== mreB, Cell shape-determining protein MreB, Flavobacterium johnsoniae [A5FJX8] ==

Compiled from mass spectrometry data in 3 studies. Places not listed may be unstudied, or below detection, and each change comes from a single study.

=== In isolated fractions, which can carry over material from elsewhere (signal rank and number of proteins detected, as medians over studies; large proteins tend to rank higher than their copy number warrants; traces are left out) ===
• cultured cells, membranes: #200 of 1700 (2 studies, 160 to 250)
• cultured cells, outer membrane: #360 of 1800 (1 study)
• cultured cells, soluble fraction: #470 of 2400 (1 study)

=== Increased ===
• membranes of Flavobacterium johnsoniae UW101 bamA depletion strain grown in CYE medium; BamA depletion (aTC removed 6 h) vs BamA induced (with aTC): 1.7× (n=3)